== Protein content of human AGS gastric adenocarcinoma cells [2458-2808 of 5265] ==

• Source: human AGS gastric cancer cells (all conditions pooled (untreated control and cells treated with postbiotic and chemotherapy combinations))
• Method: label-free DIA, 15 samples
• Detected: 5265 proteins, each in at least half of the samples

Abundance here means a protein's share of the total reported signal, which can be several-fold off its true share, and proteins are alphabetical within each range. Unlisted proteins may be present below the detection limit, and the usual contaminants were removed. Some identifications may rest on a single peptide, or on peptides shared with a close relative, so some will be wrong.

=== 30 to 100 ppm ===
• AARS2 [Q5JTZ9]
• ABHD12 [Q8N2K0]
• ABHD6 [Q9BV23]
• ACADS [P16219]
• ACP2 [P11117]
• ACY1 [Q03154]
• ADI1 [Q9BV57]
• AIFM2 [Q9BRQ8]
• AKR7A2 [O43488]
• ALDH16A1 [Q8IZ83]
• ALDH6A1 [Q02252]
• ALG11 [Q2TAA5]
• AMPD2 [Q01433]
• AMPD3 [Q01432]
• ANAPC4 [Q9UJX5]
• ANLN [Q9NQW6]
• APOOL [Q6UXV4]
• ARFGAP2 [Q8N6H7]
• ARHGEF6 [Q15052]
• ARMC1 [Q9NVT9]
• ASCC2 [Q9H1I8]
• ATP6AP1 [Q15904]
• ATP6V1G1 [O75348]
• B4GALT5 [O43286]
• BAG6 [P46379]
• BTD [P43251]
• C2orf49 [Q9BVC5]
• CAMK2B [Q13554]
• CANT1 [Q8WVQ1]
• CASP6 [P55212]
• CASP7 [P55210]
• CBX5 [P45973]
• CCDC170 [Q8IYT3]
• CCDC9 [Q9Y3X0]
• CCDC93 [Q567U6]
• CCNY [Q8ND76]
• CDC16 [Q13042]
• CDC34 [P49427]
• CDK5 [Q00535]
• CEMIP2 [Q9UHN6]
• CFL2 [Q9Y281]
• CHLSN [Q9BRJ6]
• CHMP4A [Q9BY43]
• CHTOP [Q9Y3Y2]
• CLIP1 [P30622]
• CLNS1A [P54105]
• CLU [P10909]
• CMC1 [Q7Z7K0]
• COMMD7 [Q86VX2]
• COPS8 [Q99627]
• COQ9 [O75208]
• CPD [O75976]
• CPSF1 [Q10570]
• CPT2 [P23786]
• CST1 [P01037]
• CTR9 [Q6PD62]
• CYSTM1 [Q9H1C7]
• CZIB [Q9NWV4]
• DCTD [P32321]
• DCUN1D1 [Q96GG9]
• DDX41 [Q9UJV9]
• DDX56 [Q9NY93]
• DEGS1 [O15121]
• DFFA [O00273]
• DHRS4 [Q9BTZ2]
• DHX16 [O60231]
• DHX30 [Q7L2E3]
• DIP2B [Q9P265]
• DLG1 [Q12959]
• DLGAP4 [Q9Y2H0]
• DNAJC11 [Q9NVH1]
• DOCK7 [Q96N67]
• DOHH [Q9BU89]
• DRG2 [P55039]
• EDC3 [Q96F86]
• EIF1AD [Q8N9N8]
• EIF2B3 [Q9NR50]
• EIF4EBP2 [Q13542]
• EMC8 [O43402]
• ENSA [O43768]
• ENY2 [Q9NPA8]
• EOGT [Q5NDL2]
• ERCC2 [P18074]
• ESRP1 [Q6NXG1]
• EXOSC10 [Q01780]
• EXOSC4 [Q9NPD3]
• EXOSC6 [Q5RKV6]
• EXOSC8 [Q96B26]
• FAM107B [Q9H098]
• FAM210A [Q96ND0]
• FASTKD5 [Q7L8L6]
• FBXL18 [Q96ME1]
• FDX1 [P10109]
• FKBP8 [Q14318]
• FUCA2 [Q9BTY2]
• GADD45GIP1 [Q8TAE8]
• GAN [Q9H2C0]
• GBF1 [Q92538]
• GCLC [P48506]
• GEMIN4 [P57678]
• GEMIN5 [Q8TEQ6]
• GMPPA [Q96IJ6]
• GNG12 [Q9UBI6]
• GNG5B/GNG5 [A0A804HLA8]
• GOLGB1 [Q14789]
• GORASP2 [Q9H8Y8]
• GPC1 [P35052]
• GPX8 [Q8TED1]
• GRAMD1A [Q96CP6]
• GSK3B [P49841]
• GSTM1 [P09488]
• GTF2A1 [P52655]
• HARS2 [P49590]
• HDAC2 [Q92769]
• HEBP1 [Q9NRV9]
• HGS [O14964]
• HIGD1A [Q9Y241]
• HMBS [P08397]
• HMGN1 [P05114]
• HMOX1 [P09601]
• HSPA14 [Q0VDF9]
• HTATSF1 [O43719]
• INTS13 [Q9NVM9]
• IQGAP3 [Q86VI3]
• ISCU [Q9H1K1]
• ITGA3 [P26006]
• ITPA [Q9BY32]
• ITPR1 [Q14643]
• KCT2 [Q8NC54]
• KDM1A [O60341]
• KGD4 [P82909]
• KLC3 [Q6P597]
• LAMB3 [Q13751]
• LAMTOR5 [O43504]
• LARS2 [Q15031]
• LCLAT1 [Q6UWP7]
• LEMD3 [Q9Y2U8]
• LIG1 [P18858]
• LRBA [P50851]
• LRCH1 [Q9Y2L9]
• LSM1 [O15116]
• LSM12 [Q3MHD2]
• MAD2L1 [Q13257]
• MAGEL2 [Q9UJ55]
• MAOB [P27338]
• MAPK9 [P45984]
• MAPKAPK2 [P49137]
• MB21D2 [Q8IYB1]
• MBNL2 [Q5VZF2]
• MCFD2 [Q8NI22]
• MDN1 [Q9NU22]
• MED18 [Q9BUE0]
• MELTF [P08582]
• MIA2 [Q96PC5]
• MIPEP [Q99797]
• MOB2 [Q70IA6]
• MOV10 [Q9HCE1]
• MPHOSPH10 [O00566]
• MRPL2 [Q5T653]
• MRPL20 [Q9BYC9]
• MRPL27 [Q9P0M9]
• MRPL3 [P09001]
• MRPL49 [Q13405]
• MRPS18C [Q9Y3D5]
• MRPS24 [Q96EL2]
• MRPS30 [Q9NP92]
• MRPS35 [P82673]
• MRPS6 [P82932]
• MRPS9 [P82933]
• MT-ND2 [P03891]
• MTFP1 [Q9UDX5]
• MTX1 [Q13505]
• MTX2 [O75431]
• MYG1 [Q9HB07]
• MYO1A [Q9UBC5]
• NAA10 [P41227]
• NAA25 [Q14CX7]
• NAPRT [Q6XQN6]
• NAT14 [Q8WUY8]
• NDRG3 [Q9UGV2]
• NDUFA12 [Q9UI09]
• NDUFA3 [O95167]
• NDUFA5 [Q16718]
• NDUFAF3 [Q9BU61]
• NDUFB8 [O95169]
• NDUFC1 [O43677]
• NDUFS4 [O43181]
• NDUFV2 [P19404]
• NDUFV3 [P56181]
• NEMF [O60524]
• NFS1 [Q9Y697]
• NHP2 [Q9NX24]
• NIFK [Q9BYG3]
• NLE1 [Q9NVX2]
• NLN [Q9BYT8]
• NME3 [Q13232]
• NOC3L [Q8WTT2]
• NOC4L [Q9BVI4]
• NOLC1 [Q14978]
• NPRL2 [Q8WTW4]
• NSMCE4A [Q9NXX6]
• NUBP1 [P53384]
• NUP43 [Q8NFH3]
• NUP62 [P37198]
• NUP85 [Q9BW27]
• NXF3 [Q9H4D5]
• ODR4 [Q5SWX8]
• OGFOD1 [Q8N543]
• OPTN [Q96CV9]
• OSBPL2 [Q9H1P3]
• OSTM1 [Q86WC4]
• PACS1 [Q6VY07]
• PAIP1 [Q9H074]
• PAM16 [Q9Y3D7]
• PAPOLA [P51003]
• PAX3 [P23760]
• PDAP1 [Q13442]
• PDPK1 [O15530]
• PELO [Q9BRX2]
• PEX14 [O75381]
• PFKM [P08237]
• PHAX [Q9H814]
• PLCH1 [Q4KWH8]
• PLGRKT [Q9HBL7]
• PLOD1 [Q02809]
• PLRG1 [O43660]
• PLSCR1 [O15162]
• POLR1G [O15446]
• POLR2B [P30876]
• POLR3C [Q9BUI4]
• POP1 [Q99575]
• POP7 [O75817]
• PPAN [Q9NQ55]
• PPAT [Q06203]
• PPOX [P50336]
• PPP4R3A [Q6IN85]
• PQBP1 [O60828]
• PRKAR1A [P10644]
• PRPSAP2 [O60256]
• PRR15 [Q8IV56]
• PRRC1 [Q96M27]
• PTGES2 [Q9H7Z7]
• PTK7 [Q13308]
• PTPN23 [Q9H3S7]
• PTTG1IP [P53801]
• PXN [P49023]
• PYGM [P11217]
• RAB29 [O14966]
• RAD21 [O60216]
• RAD23A [P54725]
• RAP1A [P62834]
• RAP2B [P61225]
• RBM27 [Q9P2N5]
• RDH14 [Q9HBH5]
• REEP4 [Q9H6H4]
• RETSAT [Q6NUM9]
• REXO4 [Q9GZR2]
• RFPL4A [A6NLU0]
• RHOB [P62745]
• RHOT2 [Q8IXI1]
• RNF2 [Q99496]
• RPS6KA4 [O75676]
• RTF1 [Q92541]
• RTKN [Q9BST9]
• RUFY1 [Q96T51]
• SAAL1 [Q96ER3]
• SAR1B [Q9Y6B6]
• SARS2 [Q9NP81]
• SCAF4 [O95104]
• SCD [O00767]
• SCYL1 [Q96KG9]
• SDF4 [Q9BRK5]
• SEC24A [O95486]
• SEH1L [Q96EE3]
• SH3BGRL2 [Q9UJC5]
• SH3GLB2 [Q9NR46]
• SLC12A7 [Q9Y666]
• SLC16A1 [P53985]
• SLC17A5 [Q9NRA2]
• SLC33A1 [O00400]
• SLC44A2 [Q8IWA5]
• SMCHD1 [A6NHR9]
• SMIM20 [Q8N5G0]
• SMN1 [Q16637]
• SNRNP27 [Q8WVK2]
• SNX27 [Q96L92]
• SNX5 [Q9Y5X3]
• SORT1 [Q99523]
• SP100 [P23497]
• SRBD1 [Q8N5C6]
• SRP19 [P09132]
• SRSF10 [O75494]
• ST3GAL1 [Q11201]
• STRN3 [Q13033]
• STX17 [P56962]
• STX18 [Q9P2W9]
• STXBP1 [P61764]
• SUCLG2 [Q96I99]
• SULT1C2 [O00338]
• SUPT6H [Q7KZ85]
• SURF6 [O75683]
• SYAP1 [Q96A49]
• TADA2B [Q86TJ2]
• TBRG4 [Q969Z0]
• THOP1 [P52888]
• TIMM10 [P62072]
• TM7SF3 [Q9NS93]
• TMBIM6 [P55061]
• TMED1 [Q13445]
• TMEM256 [Q8N2U0]
• TNFAIP8 [O95379]
• TOMM20 [Q15388]
• TOR1B [O14657]
• TP53RK [Q96S44]
• TPX2 [Q9ULW0]
• TRA2A [Q13595]
• TRIM21 [P19474]
• TRMT6 [Q9UJA5]
• TRNT1 [Q96Q11]
• TSC22D1 [Q15714]
• TSFM [P43897]
• TXLNA [P40222]
• TXNRD2 [Q9NNW7]
• UAP1 [Q16222]
• UBE2G2 [P60604]
• UBE2Q1 [Q7Z7E8]
• UBE4A [Q14139]
• UBQLN1 [Q9UMX0]
• UGT1A6 [P19224]
• UQCC2 [Q9BRT2]
• UROD [P06132]
• UTP18 [Q9Y5J1]
• UTP6 [Q9NYH9]
• VAMP3 [Q15836]
• VAMP7 [P51809]
• VPS25 [Q9BRG1]
• VPS45 [Q9NRW7]
• VWA8 [A3KMH1]
• WAC [Q9BTA9]
• WAPL [Q7Z5K2]
• WASL [O00401]
• WDFY1 [Q8IWB7]
• XIRP2 [A4UGR9]
• YAP1 [P46937]
• YLPM1 [P49750]
• YTHDF3 [Q7Z739]
• ZFP36L1 [Q07352]
• ZFR [Q96KR1]
• ZMAT2 [Q96NC0]
• ZNF326 [Q5BKZ1]
• ZNF598 [Q86UK7]